NP_001265013.1, pyridoxal kinase isoform 1, Gallus gallus

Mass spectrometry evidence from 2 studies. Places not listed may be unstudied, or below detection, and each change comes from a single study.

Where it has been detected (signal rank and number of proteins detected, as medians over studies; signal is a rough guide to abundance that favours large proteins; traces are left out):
DF-1 cells (Gallus gallus with Infectious bursal disease virus)  no. 700 of 2900 (1 study)
DF-1 cells  no. 720 of 2800 (1 study)
upper beak epithelium  no. 1000 of 1500 (1 study)